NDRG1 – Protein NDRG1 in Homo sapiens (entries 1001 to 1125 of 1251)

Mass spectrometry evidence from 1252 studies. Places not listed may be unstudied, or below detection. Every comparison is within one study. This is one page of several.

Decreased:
• EBV infection (14 days) vs uninfected, in primary B cells isolated from human peripheral blood and cultured: 7.6x (n=3)
• EBV infection (28 days) vs uninfected, in primary B cells isolated from human peripheral blood and cultured: 11x (n=3)
• BT-549 triple-negative breast cancer cells vs non-tumorigenic MCF-10A cells, in human BT-549 breast cancer cells vs human MCF-10A breast epithelial cells: 99x (n=9)
• alpha variant SARS-CoV-2 (7 days) vs not infected, in human Calu-3 lung adenocarcinoma cells: 1.7x (n=3)
• 96 h after BCR stimulation vs before stimulation, in primary chronic lymphocytic leukemia B cells from peripheral blood of patients, cultured ex vivo: 2x (n=6)
• everolimus vs DMSO, in CT5-3hTERT cancer-associated fibroblast spheroids: 1.6x (n=3)
• PIM3 overexpression vs empty vector control, in stably transduced human cultured cells: 2.6x (n=3)
• rosiglitazone vs solvent control, in adipocytes differentiated in culture from stromal vascular fraction cells of human subcutaneous adipose tissue: 1.8x (n=7)
• active eosinophilic esophagitis vs controls without active disease, in esophageal biopsies from people: 2.4x (n=15)
• Barrett's esophagus vs normal esophagus, in esophageal biopsies from humans: 2.9x (n=5)
• eosinophilic esophagitis vs healthy control, in esophageal epithelial biopsies from adults: 1.7x (n=10)
• TM9SF2 knockdown vs non-targeting shRNA control, in human H460 lung cancer cells: 1.6x (n=3)
• BRG1 knockout after 8 months vs early time point, in human HCT116 colorectal cancer cells: 1.9x (n=2)
• AAV5 triple transfection (72 h) vs mock transfection, in human FreeStyle 293-F (HEK293) suspension cells: 2.1x (n=3)
• alternative oxidase expression vs none, in COX6B1 knockout cells, in human HEK293 cells: 2.4x (n=3, technical repeats)
• COX6B1 knockout vs wild type, in human HEK293 cells: 2.7x (n=3)
• AOX expression in COX6B1 knockout vs COX6B1 knockout, in human HEK293 cells: 2.3x (n=3)
• ATP5F1B knockout vs wild type, in human HEK293 cells: 4.8x (n=3)
• chronic heat stress 39 °C for 4 days vs 37 °C, Hsp90α knockout, in human HEK293T cells: 1.8x (n=3)
• miR-34a vs negative control siRNA, in human HEK293T cells: 1.4x (n=5)
• abasic-modified miR-34a vs negative control siRNA, in human HEK293T cells: 1.4x (n=5)
• PNPLA3-I148M vs wild-type PNPLA3, in human Hep3B hepatoma cells with endogenous PNPLA3 (HiBiT-tagged): 1.4x (n=8)
• HNF4A DNA-binding domain deletion vs wild type, at day 16, in immature hepatocytes (day 16 of differentiation) derived from human embryonic stem cells: 1.5x (n=4)
• two weeks vs one week in culture, untreated, in 3D spheroids of primary human hepatocytes: 1.8x (n=3)
• testosterone, follistatin and myokine cocktail combined vs untreated, in human embryonic stem cell-derived skeletal muscle myotubes (GENEA016 line) differentiated in culture: 2x (n=3)
• follistatin vs untreated, in human embryonic stem cell-derived skeletal muscle myotubes (GENEA016 line) differentiated in culture: 1.9x (n=3)
• narciclasine (24 h) vs DMSO, in human HMC3 microglial cells: 1.7x (n=3)
• NCGC-6782 (1 µM, 24 h) vs DMSO, in human HT-1080 cells: 2.6x (n=4)
• PSTK knockout vs wild type, in human HT-1080 cells: 1.6x (n=5)
• MERS-CoV infection (24 h) vs mock, in human Huh7 hepatoma cells: 1.5x (n=3)
• ulcer edge vs paired non-involved tissue, in ileal biopsies from patients with Crohn's disease: 1.5x (n=8)
• Torin vs untreated, in quintuple ER-phagy receptor knockout, in day-12 induced neurons derived from human H9 embryonic stem cells: 1.5x (n=3)
• iPSC 201B7 vs parental dermal fibroblasts, in human induced pluripotent stem cells 201B7 vs human dermal fibroblasts HDF1388 in culture: 37x (n=3)
• aneurysm tissue without thrombus vs control aorta, in infrarenal abdominal aorta tissue from human adults: 2x (n=5)
• lesional vs non-lesional skin of psoriasis patients, in laser-microdissected inner epidermis (excluding stratum corneum) of human skin biopsies: 1.5x (n=8)
• day 5 vs day 3 of doxycycline-induced NGN3 differentiation, in human NGN3-inducible iPSC-derived neurons (NGN3m line) differentiated in culture: 2.9x (n=3)
• pitavastatin plus GGPP vs pitavastatin alone, in BRAF-inhibitor resistant cells, in human K029A melanoma cells: 1.5x (n=3)
• day 34 vs day 22 of differentiation, in kidney organoids differentiated from human induced pluripotent stem cells: 1.9x (n=3)
• differentiation day 1 (24 h) vs proliferating myoblasts (day -1), in immortalized human KM155C25 skeletal muscle satellite cells: 1.4x (n=3)
• differentiation day 2 (48 h) vs proliferating myoblasts (day -1), in immortalized human KM155C25 skeletal muscle satellite cells: 1.6x (n=3)
• differentiation day 3 (72 h) vs proliferating myoblasts (day -1), in immortalized human KM155C25 skeletal muscle satellite cells: 1.9x (n=3)
• differentiation day 4 (96 h) vs proliferating myoblasts (day -1), in immortalized human KM155C25 skeletal muscle satellite cells: 1.9x (n=3)
• apalutamide-resistant vs parental, in human LNCaP prostate cancer cells grown as 3D organoids in matrix: 8.2x (n=4)
• LNCaP prostate cancer cells vs benign RWPE-1 cells, both in MEM, in human LNCaP prostate cancer cells vs human RWPE-1 benign prostate epithelial cells: 3.5x (n=3)
• M2 macrophages vs monocytes, in monocyte-derived myeloid cells from healthy human blood donors vs monocytes from healthy human blood donors: 2.2x (n=3)
• M2a vs M1 polarization, both in 2D culture, in human macrophages cultured on type I collagen: 2.7x (n=2)
• M2a vs M1 polarization, both in 3D collagen gel, in human macrophages cultured on type I collagen: 3.9x (n=2)
• Melbourne Medium vs conventional DMEM, both in 2D culture, in human MCF-7 breast cancer cells: 1.8x (n=4)
• tamoxifen-resistant (TAMR) vs parental, both serum-starved and unstimulated, in human MCF7 breast cancer cells: 1.9x (n=3)
• actinomycin D (18 h) vs untreated, in human MDA-MB-231 breast cancer cells: 3.6x (n=5)
• CX-5461 (18 h) vs untreated, in human MDA-MB-231 breast cancer cells: 2.9x (n=5)
• BMH-21 (18 h) vs untreated, in human MDA-MB-231 breast cancer cells: 3x (n=5)
• MDA-MB-231 triple-negative breast cancer cells vs non-tumorigenic MCF-10A cells, in human MDA-MB-231 breast cancer cells vs human MCF-10A breast epithelial cells: 2.7x (n=9)
• baicalein vs control, both stimulated with TGF-β1, in human MRC-5 lung fibroblast cells: 5.7x (n=3)
• differentiation medium vs proliferation medium, in immortalized human skeletal muscle cells (7304.1 line) in differentiation medium vs immortalized human skeletal muscle cells (7304.1 line) in proliferation medium: 1.6x (n=3)
• IGF1 supplementation vs none, day 3 of differentiation, in primary human myotubes differentiated in culture from skeletal muscle myoblasts in serum-free medium: 2.5x (n=4)
• IGF1 supplementation vs none, day 5 of differentiation, in primary human myotubes differentiated in culture from skeletal muscle myoblasts in serum-free medium: 2.3x (n=4)
• IGF1 supplementation vs none, day 7 of differentiation, in primary human myotubes differentiated in culture from skeletal muscle myoblasts in serum-free medium: 2.9x (n=4)
• IGF1 supplementation vs none, day 8 of differentiation, in primary human myotubes differentiated in culture from skeletal muscle myoblasts in serum-free medium: 1.9x (n=4); this study has 4 more such comparisons
• sotorasib (5 days) vs DMSO, in human pancreatic ductal adenocarcinoma cells: 1.8x (n=3)
• late-stage vs early-stage model, in bioprinted 3D vascularized placenta barrier tissue models made from primary human trophoblasts and stroma cells: 2.6x (n=3)
• 48 h after enzymatic dissociation vs undissociated monolayer, in human induced pluripotent stem cell-derived retinal pigment epithelium monolayers: 1.5x (n=3)
• vemurafenib-resistant vs vemurafenib-sensitive parental cells, in human RKO colon carcinoma cells: 2x (n=7)
• enlarged cells vs contact-inhibited cells, both in palbociclib for 6 days, in human RPE1 cells arrested in G1 with palbociclib: 1.8x (n=3)
• rosiglitazone vs DMSO (8 days), in in vitro differentiated human SGBS adipocytes: 2.1x (n=3)
• lesional vs normally looking skin of psoriasis patients, in skin biopsies of human volunteers and psoriasis patients: 2.1x (n=5)
• VZV infection (22 h) vs uninfected, in human SK-N-BE2 neuroblastoma cells: 2.6x (n=4)
• VZV infection (30 h) vs uninfected, in human SK-N-BE2 neuroblastoma cells: 2.6x (n=4)
• periprosthetic joint infection vs non-infectious arthroplasty failure, in sonicate fluid from arthroplasty components removed at revision surgery from people: 2.1x (n=24)
• chronic vs acute stimulation at day 6, in in vitro stimulated primary human T cells: 6.7x (n=3)
• chronic vs acute stimulation at day 8, in in vitro stimulated primary human T cells: 4.6x (n=3)
• 10 µM L41 (72 h) vs untreated, in human U251 glioblastoma cells: 1.5x (n=3)
• temozolomide for 6 days vs untreated, in human U251 glioblastoma cells under continuous temozolomide treatment: 1.9x (n=5)
• fibroid vs myometrium, in uterine fibroid tissue from women undergoing surgery vs uterine myometrium tissue from women undergoing surgery for uterine fibroids: 1.4x (n=39)
• MS chronic inactive lesion vs control white matter, in laser-microdissected formalin-fixed post-mortem human brain tissue: 3x (n=3)
• MS chronic inactive lesion vs MS periplaque white matter, in laser-microdissected formalin-fixed post-mortem human brain tissue: 3.7x (n=3)

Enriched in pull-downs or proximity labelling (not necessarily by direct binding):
• KRAS G12D PhastID pull-down vs no-bait control, in PhastID proximity-labeling streptavidin pull-downs from human A549 cells: 4.1x (n=3)
• KRAS G12V PhastID pull-down vs no-bait control, in PhastID proximity-labeling streptavidin pull-downs from human A549 cells: 3x (n=3)
• Sid bait pull-down vs resin without bait, untreated cells, in Sid-bait resin pull-downs from human cultured cells: quantified only in untreated, Sid (n=3)
• Sid bait pull-down vs resin without bait, monensin-treated cells, in Sid-bait resin pull-downs from human cultured cells: 2.9x (n=3)
• TurboID-CFTR WT pull-down vs non-transfected cells, in streptavidin pull-downs of biotinylated proteins from human HEK293 cells: quantified only in TurboID-CFTR WT (n=4)
• alkyne probe ABP816 pull-down vs DMSO, in streptavidin pull-downs of probe-labelled HEK293 cell lysate: quantified only in Probe ABP816 (n=3)
• GFP-NRBP1 pull-down vs wild-type cells (no GFP), untreated, in anti-GFP pull-downs from human HEK293 cells: 2.3x (n=5, technical repeats)
• HA-CCDC127 pull-down vs mock, both in FAM136A knockout cells, in anti-HA immunoprecipitates from human HEK293 Flp-In T-REx FAM136A knockout cells grown on glucose: quantified only in HA-CCDC127 (n=4)
• TwinStrep-AMPK alpha1 pull-down vs vector control pull-down, in Strep affinity pull-downs from human HEK293T cells: 9.6x (n=3)
• 3D spheroids (tumor-initiating cell enriched) vs 2D culture, in human L3.6pl pancreatic cancer cells: 2x (n=2)
• 3D spheroids (tumor-initiating cell enriched) vs 2D culture, in human L3.6sl pancreatic cancer cells: 2.3x (n=2)
• BirA*-KRasG12V pull-down vs BirA* alone, cells on plastic dishes, in streptavidin pull-downs from a human pancreatic cell line (KP4, Suit-2 or h6c7) expressing BirA* constructs: quantified only in KRas plastic (n=3)

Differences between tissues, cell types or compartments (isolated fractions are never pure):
• embryonal carcinoma cells vs foreskin fibroblasts, in Homo sapiens: 3.3x lower (n=3)
• primary adipocytes vs stromal vascular fraction, in Homo sapiens: 2.6x higher (n=7)
• heparin cation exchange peak vs protein extract, in guanidine-HCl extracts of thoracic aortic aneurysm tissue from patients: 2.6x lower (n=4)
• density fraction 7 (mitochondria-enriched EVs) vs fraction 4 (endo-lysosomal-enriched EVs), in extracellular vesicles isolated by density gradient from postmortem brain tissue of individuals with Alzheimer's disease: 1.7x lower (n=8)
• density fraction 8 vs fraction 1, in extracellular vesicles isolated by density gradient from postmortem brain tissue of individuals with Alzheimer's disease: 2.9x lower (n=5)
• nucleus vs cytosol, resting cells, in Homo sapiens CD4+ T cells: 4x lower (n=3)
• membrane/organelle fraction vs cytosol, resting cells, in Homo sapiens CD4+ T cells: 2.8x lower (n=3)
• CD8+ T cells vs B cells, in Homo sapiens: 4.4x higher (n=4)
• isolated cerebral vessels vs bulk cortical tissue, in cortical brain tissue of healthy adult humans: 5.6x lower (n=4)
• cortical plate vs ventricular zone, in microdissected layers of human developing neocortex: 18x higher (n=4, technical repeats)
• nucleus vs cytoplasm in mock-infected cells, in Homo sapiens cultured cells: 15x lower (n=4)
• cultured fibroblasts vs cultured keratinocytes, in Homo sapiens: 4x lower (n=5)
• supermeres vs extracellular vesicle pellet, 3D culture, in conditioned medium of human DiFi colorectal cancer cells: 2.7x lower (n=3)
• non-vesicular fraction vs small EVs, in conditioned medium of human DiFi colorectal cancer cells grown in a 3D hollow-fiber bioreactor: quantified only in Small EVs (n=4)
• embryonic stem cells vs foreskin fibroblasts, in Homo sapiens: quantified only in Fibroblasts (n=3)
• epithelium overlying fibroblastic foci vs IPF alveoli, in laser-capture microdissected formalin-fixed lung tissue from humans: 3.1x lower (n=11)
• FOXJ1-positive vs FOXJ1-negative epithelium, in laser-microdissected epithelial cells from human fallopian tube lesions and high-grade serous carcinoma: 1.9x lower (n=25)
• fibroblasts vs iPSCs, in Homo sapiens: 11x higher (n=3)
• foreskin fibroblasts vs H9 embryonic stem cells, in Homo sapiens: 4.2x higher (n=3)
• foreskin fibroblasts vs HS980 embryonic stem cells, in Homo sapiens: 1.9x higher (n=3)
• red HAVOC partition vs bulk section, in FFPE IDH-wild-type glioblastoma tissue sections: 3.7x lower (n=3)
• yellow vs red HAVOC partition, in FFPE IDH-wild-type glioblastoma tissue sections: 2.4x higher (n=3)
• immortalized HCMEC/D3 cells vs primary HBMVEC, in Homo sapiens: 1.7x lower (n=3)
• HCT116 vs HCT15 cells, both with BSA vehicle, in Homo sapiens: 5.9x higher (n=6)
• nuclear fraction vs cytoplasmic fraction, in Homo sapiens HEK293F cells: quantified only in cytoplasm input (n=4)
• Huh-7 Lunet hepatoma cells vs HEK293 cells, in Homo sapiens: 1.5x lower (n=4)
• HUVECs vs iPSCs, in Homo sapiens: 98x higher (n=3)
• hiPS cells vs HEK293 cells, both carrying inducible KRAB-dCas9, in Homo sapiens: 18x lower (n=3)
• neurites vs somata, wild-type ZNF804A, in Homo sapiens iPSC-derived cortical neurons: 2.3x higher (n=5)
• KURAMOCHI vs NIHOVCAR3 cells, in Homo sapiens: 1.8x higher (n=6)
• KURAMOCHI vs CAOV3 cells, in Homo sapiens: 2.5x higher (n=6)
• CD44-negative GLAST-negative oligodendrocyte-like cells vs CD44-positive GLAST-positive astrocyte-like cells, in sorted cells of the IDH1-mutant astrocytoma-derived line LGG275 after growth factor withdrawal: 1.6x higher (n=3)
• low-density vs normal-density neutrophils, both from G-CSF-treated donors, in Homo sapiens: 1.9x higher (n=6)
• hSYN1::dTomato+ neurons vs SOX2::EGFP+ progenitors at day 60, in Homo sapiens: 2.4x higher (n=3)
• hSYN1::dTomato+ neurons vs SOX2::EGFP+ progenitors at day 90, in Homo sapiens: 1.5x higher (n=3)
• hSYN1::dTomato+ neurons vs SOX2::EGFP+ progenitors at day 120, in Homo sapiens: 1.4x higher (n=3)
• ductal organoids vs exocrine tissue, in Homo sapiens: 4.9x higher (n=2)